GPHN Gephyrin, Bos taurus [A0A3Q1N4F3]

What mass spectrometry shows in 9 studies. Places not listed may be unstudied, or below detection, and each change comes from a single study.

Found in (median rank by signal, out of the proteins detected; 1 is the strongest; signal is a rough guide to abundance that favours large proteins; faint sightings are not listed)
* arcuate nucleus; #670 of 4300 (1 study)
* kidney; #1200 of 5200 (1 study)
* rumen epithelium; #1300 of 3000 (1 study)
* testis; #1900 of 4400 (1 study)
* submandibular gland; #1800 of 3100 (1 study)
* MDBK cells; #1900 of 3100 (1 study)
* MDBK cells (Bos taurus with Caprine alphaherpesvirus 1); #1900 of 3100 (1 study)
* anterior pituitary; #2400 of 3800 (1 study)

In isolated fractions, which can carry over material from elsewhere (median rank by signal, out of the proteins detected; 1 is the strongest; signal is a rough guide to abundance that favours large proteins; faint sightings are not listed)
* uterine fluid, extracellular vesicles; #260 of 1200 (1 study)
* rod outer segments, membranes; #780 of 2900 (1 study)